Neurospora crassa NCU02888 – Uncharacterized protein

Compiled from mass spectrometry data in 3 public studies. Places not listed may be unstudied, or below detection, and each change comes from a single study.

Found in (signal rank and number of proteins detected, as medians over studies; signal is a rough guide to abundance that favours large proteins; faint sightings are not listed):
- cultured cells | #450 of 3200 (2 studies, 220 to 670)
- mycelium | #820 of 3600 (1 study)
- conidia | #920 of 3600 (1 study)